Title: YES1 Tyrosine-protein kinase Yes in Gallus gallus [P09324]

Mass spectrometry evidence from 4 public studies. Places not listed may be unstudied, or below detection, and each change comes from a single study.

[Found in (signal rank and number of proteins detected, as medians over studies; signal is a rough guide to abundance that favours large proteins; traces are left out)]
- brain | #1100 of 6300 (1 study)
- midbrain | #1500 of 5800 (1 study)
- liver | #2700 of 5300 (1 study)

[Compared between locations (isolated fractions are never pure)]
- Gallus gallus embryo cells | migrasomes (collagen) vs cell body | 2.2x higher (n=3)